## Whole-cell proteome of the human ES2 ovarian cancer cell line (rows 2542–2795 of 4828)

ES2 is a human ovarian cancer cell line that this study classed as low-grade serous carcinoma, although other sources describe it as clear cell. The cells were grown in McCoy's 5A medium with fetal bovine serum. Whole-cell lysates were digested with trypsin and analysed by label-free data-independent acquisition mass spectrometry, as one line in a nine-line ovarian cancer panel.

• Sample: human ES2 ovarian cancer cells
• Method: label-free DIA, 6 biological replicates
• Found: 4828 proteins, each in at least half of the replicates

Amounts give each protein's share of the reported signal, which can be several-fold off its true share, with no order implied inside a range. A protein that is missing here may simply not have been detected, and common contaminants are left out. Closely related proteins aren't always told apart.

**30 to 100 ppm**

| gene | name |
| --- | --- |
| ACADSB | Short/branched chain specific acyl-CoA dehydrogenase, mitochondrial |
| ACY1 | Aminoacylase-1 |
| ACYP1 | Acylphosphatase-1 |
| ADD3 | Gamma-adducin |
| AFG2A | ATPase family gene 2 protein homolog A |
| AHCTF1 | Protein ELYS |
| AIG1 | Androgen-induced gene 1 protein |
| ANAPC7 | Anaphase-promoting complex subunit 7 |
| AP1S1 | AP-1 complex subunit sigma-1A |
| APIP | Methylthioribulose-1-phosphate dehydratase |
| ARMC1 | Armadillo repeat-containing protein 1 |
| ARMC8 | Armadillo repeat-containing protein 8 |
| ATP13A1 | Endoplasmic reticulum transmembrane helix translocase |
| AVL9 | Late secretory pathway protein AVL9 homolog |
| BCS1L | Mitochondrial chaperone BCS1 |
| BIRC6 | Dual E2 ubiquitin-conjugating enzyme/E3 ubiquitin-protein ligase BIRC6 |
| BNIP1 | Vesicle transport protein SEC20 |
| BRIX1 | Ribosome biogenesis protein BRX1 homolog |
| BTF3L4 | Transcription factor BTF3 homolog 4 |
| BUD23 | 18S rRNA (guanine-N(7))-methyltransferase |
| BUD31 | Protein BUD31 homolog |
| C12orf57 | Protein C10 |
| CANT1 | Soluble calcium-activated nucleotidase 1 |
| CARS2 | Probable cysteine--tRNA ligase, mitochondrial |
| CC2D1A | Coiled-coil and C2 domain-containing protein 1A |
| CCDC134 | Coiled-coil domain-containing protein 134 |
| CCDC50 | Coiled-coil domain-containing protein 50 |
| CCS | Copper chaperone for superoxide dismutase |
| CD46 | Membrane cofactor protein |
| CDC27 | Cell division cycle protein 27 homolog |
| CDK5RAP3 | CDK5 regulatory subunit-associated protein 3 |
| CEMIP | Cell migration-inducing and hyaluronan-binding protein |
| CENPB | Major centromere autoantigen B |
| CEP55 | Centrosomal protein of 55 kDa |
| CISD1 | CDGSH iron-sulfur domain-containing protein 1 |
| CIT | Citron Rho-interacting kinase |
| CNBP | CCHC-type zinc finger nucleic acid binding protein |
| COA7 | Cytochrome c oxidase assembly factor 7 |
| COPS5 | COP9 signalosome complex subunit 5 |
| COPS7B | COP9 signalosome complex subunit 7b |
| CPS1 | Carbamoyl-phosphate synthase [ammonia], mitochondrial |
| CPT2 | Carnitine O-palmitoyltransferase 2, mitochondrial |
| CREB1 | Cyclic AMP-responsive element-binding protein 1 |
| CRNKL1 | Crooked neck-like protein 1 |
| CSTF2 | Cleavage stimulation factor subunit 2 |
| CTBP2 | C-terminal-binding protein 2 |
| DBT | Lipoamide acyltransferase component of branched-chain alpha-keto acid dehydrogenase complex, mitochondrial |
| DCK | Deoxycytidine kinase |
| DNAJC10 | DnaJ homolog subfamily C member 10 |
| DNAJC13 | DnaJ homolog subfamily C member 13 |
| DNASE2 | Deoxyribonuclease-2-alpha |
| DPF2 | Zinc finger protein ubi-d4 |
| EARS2 | Nondiscriminating glutamyl-tRNA synthetase EARS2, mitochondrial |
| EED | Polycomb protein EED |
| ENPP1 | Ectonucleotide pyrophosphatase/phosphodiesterase family member 1 |
| ESYT1 | Extended synaptotagmin-1 |
| EXOC8 | Exocyst complex component 8 |
| EXOSC7 | Exosome complex component RRP42 |
| FAHD2A | Oxaloacetate tautomerase FAHD2A, mitochondrial |
| FAM50A | Protein FAM50A |
| FASTKD2 | FAST kinase domain-containing protein 2, mitochondrial |
| FBXO7 | F-box only protein 7 |
| FDFT1 | Squalene synthase |
| FDXR | NADPH:adrenodoxin oxidoreductase, mitochondrial |
| FERMT1 | Fermitin family homolog 1 |
| FIS1 | Mitochondrial fission 1 protein |
| FKBP9 | Peptidyl-prolyl cis-trans isomerase FKBP9 |
| FLOT1 | Flotillin-1 |
| FTSJ1 | tRNA (cytidine(32)/guanosine(34)-2'-O)-methyltransferase |
| GABARAPL2 | Gamma-aminobutyric acid receptor-associated protein-like 2 |
| GATB | Glutamyl-tRNA(Gln) amidotransferase subunit B, mitochondrial |
| GFPT2 | Glutamine--fructose-6-phosphate aminotransferase [isomerizing] 2 |
| GINS3 | DNA replication complex GINS protein PSF3 |
| GIT1 | ARF GTPase-activating protein GIT1 |
| GLMN | Glomulin |
| GMPR2 | GMP reductase 2 |
| HDAC2 | Histone deacetylase 2 |
| HDDC2 | 5'-deoxynucleotidase HDDC2 |
| HEBP2 | Heme-binding protein 2 |
| HEXA | Beta-hexosaminidase subunit alpha |
| HIP1 | Huntingtin-interacting protein 1 |
| HIP1R | Huntingtin-interacting protein 1-related protein |
| HMGCL | Hydroxymethylglutaryl-CoA lyase, mitochondrial |
| HNRNPH2 | Heterogeneous nuclear ribonucleoprotein H2 |
| HSPA13 | Heat shock 70 kDa protein 13 |
| HYI | Putative hydroxypyruvate isomerase |
| IL1B | Interleukin-1 beta |
| IMP4 | U3 small nucleolar ribonucleoprotein protein IMP4 |
| INTS1 | Integrator complex subunit 1 |
| INTS13 | Integrator complex subunit 13 |
| IRF2BP2 | Interferon regulatory factor 2-binding protein 2 |
| ITCH | E3 ubiquitin-protein ligase Itchy homolog |
| IWS1 | Protein IWS1 homolog |
| KATNA1 | Katanin p60 ATPase-containing subunit A1 |
| KIF16B | Kinesin-like protein KIF16B |
| KIF4A | Chromosome-associated kinesin KIF4A |
| KLC1 | Kinesin light chain 1 |
| LANCL2 | LanC-like protein 2 |
| LGALS3 | Galectin-3 |
| LGALS3BP | Galectin-3-binding protein |
| LIMA1 | LIM domain and actin-binding protein 1 |
| LLGL1 | Lethal(2) giant larvae protein homolog 1 |
| LNPEP | Leucyl-cystinyl aminopeptidase |
| LOX | Protein-lysine 6-oxidase |
| LRRC8A | Volume-regulated anion channel subunit LRRC8A |
| LRRFIP2 | Leucine-rich repeat flightless-interacting protein 2 |
| LUZP1 | Leucine zipper protein 1 |
| LYAR | Cell growth-regulating nucleolar protein |
| LYRM7 | Complex III assembly factor LYRM7 |
| MAP1S | Microtubule-associated protein 1S |
| MAP2K1 | Dual specificity mitogen-activated protein kinase kinase 1 |
| MAP2K2 | Dual specificity mitogen-activated protein kinase kinase 2 |
| MEOX2 | Homeobox protein MOX-2 |
| METAP1 | Methionine aminopeptidase 1 |
| MFN2 | Mitofusin-2 |
| MICAL2 | [F-actin]-monooxygenase MICAL2 |
| MRPL15 | Large ribosomal subunit protein uL15m |
| MRPL39 | Large ribosomal subunit protein mL39 |
| MRPL46 | Large ribosomal subunit protein mL46 |
| MRPS34 | Small ribosomal subunit protein mS34 |
| MSTO1 | Protein misato homolog 1 |
| MTA3 | Metastasis-associated protein MTA3 |
| MYEF2 | Myelin expression factor 2 |
| NAA10 | N-alpha-acetyltransferase 10 |
| NAA16/NAA15 | N-alpha-acetyltransferase 16, NatA auxiliary subunit |
| NADSYN1 | Glutamine-dependent NAD(+) synthetase |
| NCOR2 | Nuclear receptor corepressor 2 |
| NDUFA11 | NADH dehydrogenase [ubiquinone] 1 alpha subcomplex subunit 11 |
| NDUFA5 | NADH dehydrogenase [ubiquinone] 1 alpha subcomplex subunit 5 |
| NDUFB5 | NADH dehydrogenase [ubiquinone] 1 beta subcomplex subunit 5, mitochondrial |
| NEK7 | Serine/threonine-protein kinase Nek7 |
| NELFA | Negative elongation factor A |
| NELFB | Negative elongation factor B |
| NF2 | Merlin |
| NFU1 | NFU1 iron-sulfur cluster scaffold homolog, mitochondrial |
| NPC1 | NPC intracellular cholesterol transporter 1 |
| NRM | Nurim |
| NRP1 | Neuropilin-1 |
| NT5C2 | Cytosolic purine 5'-nucleotidase |
| NUBP1 | Cytosolic Fe-S cluster assembly factor NUBP1 |
| NUCB1 | Nucleobindin-1 |
| NUDT11 | Diphosphoinositol polyphosphate phosphohydrolase 3-beta |
| NUF2 | Kinetochore protein Nuf2 |
| NUMB | Protein numb homolog |
| NUP35 | Nucleoporin NUP35 |
| OGFR | Opioid growth factor receptor |
| P3H1 | Prolyl 3-hydroxylase 1 |
| PABPN1 | Polyadenylate-binding protein 2 |
| PACSIN3 | Protein kinase C and casein kinase substrate in neurons protein 3 |
| PANK4 | 4'-phosphopantetheine phosphatase |
| PAPSS1 | Bifunctional 3'-phosphoadenosine 5'-phosphosulfate synthase 1 |
| PCK2 | Phosphoenolpyruvate carboxykinase [GTP], mitochondrial |
| PGM2L1 | Glucose 1,6-bisphosphate synthase |
| PGS1 | CDP-diacylglycerol--glycerol-3-phosphate 3-phosphatidyltransferase, mitochondrial |
| PI4K2A | Phosphatidylinositol 4-kinase type 2-alpha |
| PIGU | GPI-anchor transamidase component PIGU |
| PIK3R4 | Phosphoinositide 3-kinase regulatory subunit 4 |
| PLD3 | 5'-3' exonuclease PLD3 |
| PLK1 | Serine/threonine-protein kinase PLK1 |
| PLRG1 | Pleiotropic regulator 1 |
| POLA2 | DNA polymerase alpha subunit B |
| POLD3 | DNA polymerase delta subunit 3 |
| POP4 | Ribonuclease P protein subunit p29 |
| PPM1F | Protein phosphatase 1F |
| PRIM2 | DNA primase large subunit |
| PRKAR2B | cAMP-dependent protein kinase type II-beta regulatory subunit |
| PRMT3 | Protein arginine N-methyltransferase 3 |
| PRPF38B | Pre-mRNA-splicing factor 38B |
| PRPS1 | Ribose-phosphate pyrophosphokinase 1 |
| PTGR1 | Prostaglandin reductase 1 |
| PTPN12 | Tyrosine-protein phosphatase non-receptor type 12 |
| PTPRF | Receptor-type tyrosine-protein phosphatase F |
| RAB27A | Ras-related protein Rab-27A |
| RABAC1 | Prenylated Rab acceptor protein 1 |
| RACGAP1 | Rac GTPase-activating protein 1 |
| RAP1A | Ras-related protein Rap-1A |
| RAP2B | Ras-related protein Rap-2b |
| RB1 | Retinoblastoma-associated protein |
| RBM7 | RNA-binding protein 7 |
| RGS10 | Regulator of G-protein signaling 10 |
| RIN1 | Ras and Rab interactor 1 |
| RIOX1 | Ribosomal oxygenase 1 |
| RMDN3 | Regulator of microtubule dynamics protein 3 |
| RNF213 | E3 ubiquitin-protein ligase RNF213 |
| ROMO1 | Reactive oxygen species modulator 1 |
| RPIA | Ribose-5-phosphate isomerase |
| RPRD1A | Regulation of nuclear pre-mRNA domain-containing protein 1A |
| RPS15 | Small ribosomal subunit protein uS19 |
| RPS6KA3 | Ribosomal protein S6 kinase alpha-3 |
| SAP30BP | SAP30-binding protein |
| SCARB1 | Scavenger receptor class B member 1 |
| SCO1 | Protein SCO1 homolog, mitochondrial |
| SEC24A | Protein transport protein Sec24A |
| SEPHS1 | Selenide, water dikinase 1 |
| SF3B5 | Splicing factor 3B subunit 5 |
| SH3GL1 | Endophilin-A2 |
| SHCBP1 | SHC SH2 domain-binding protein 1 |
| SHOC2 | Leucine-rich repeat protein SHOC-2 |
| SLC25A33 | Solute carrier family 25 member 33 |
| SLC27A4 | Long-chain fatty acid transport protein 4 |
| SLC35A4 | SLC35A4 upstream open reading frame protein |
| SLK | STE20-like serine/threonine-protein kinase |
| SNAPIN | SNARE-associated protein Snapin |
| SON | Protein SON |
| SP100 | Nuclear autoantigen Sp-100 |
| SPATS2 | Spermatogenesis-associated serine-rich protein 2 |
| SPIN1 | Spindlin-1 |
| SPRYD7 | SPRY domain-containing protein 7 |
| SPTLC2 | Serine palmitoyltransferase 2 |
| SRC | Proto-oncogene tyrosine-protein kinase Src |
| SRFBP1 | Serum response factor-binding protein 1 |
| SRGAP2 | SLIT-ROBO Rho GTPase-activating protein 2 |
| STAU2 | Double-stranded RNA-binding protein Staufen homolog 2 |
| STRN3 | Striatin-3 |
| STRN4 | Striatin-4 |
| SUPT6H | Transcription elongation factor SPT6 |
| SUPV3L1 | ATP-dependent RNA helicase SUPV3L1, mitochondrial |
| TBC1D5 | TBC1 domain family member 5 |
| THOC1 | THO complex subunit 1 |
| THOC6 | THO complex subunit 6 |
| TIMM13 | Mitochondrial import inner membrane translocase subunit Tim13 |
| TK1 | Thymidine kinase, cytosolic |
| TMED4 | Transmembrane emp24 domain-containing protein 4 |
| TMEM230 | Transmembrane protein 230 |
| TMF1 | TATA element modulatory factor |
| TP53BP2 | Apoptosis-stimulating of p53 protein 2 |
| TPD52 | Tumor protein D52 |
| TRIP11 | Thyroid receptor-interacting protein 11 |
| TRIP4 | Activating signal cointegrator 1 |
| TRMT5 | tRNA (guanine(37)-N(1))-methyltransferase |
| TUBB2A/TUBB2B | Tubulin beta-2A chain |
| TUBGCP2 | Gamma-tubulin complex component 2 |
| TXLNA | Alpha-taxilin |
| UACA | Uveal autoantigen with coiled-coil domains and ankyrin repeats |
| UBAP2 | Ubiquitin-associated protein 2 |
| UBE2C | Ubiquitin-conjugating enzyme E2 C |
| UBE2G1 | Ubiquitin-conjugating enzyme E2 G1 |
| UBE2H | Ubiquitin-conjugating enzyme E2 H |
| UBE2O | (E3-independent) E2 ubiquitin-conjugating enzyme |
| UBL4A | Ubiquitin-like protein 4A |
| UBXN4 | UBX domain-containing protein 4 |
| URB2 | Unhealthy ribosome biogenesis protein 2 homolog |
| USP19 | Ubiquitin carboxyl-terminal hydrolase 19 |
| UTP14A | U3 small nucleolar RNA-associated protein 14 homolog A |
| UTRN | Utrophin |
| VEZT | Vezatin |
| VPS35L | VPS35 endosomal protein-sorting factor-like |
| WDFY1 | WD repeat and FYVE domain-containing protein 1 |
| WNK1 | Serine/threonine-protein kinase WNK1 |
| YIPF4 | Protein YIPF4 |
| ZC3H14 | Zinc finger CCCH domain-containing protein 14 |
| ZCCHC8 | Zinc finger CCHC domain-containing protein 8 |
| ZMIZ2 | Zinc finger MIZ domain-containing protein 2 |
| ZNF638 | Zinc finger protein 638 |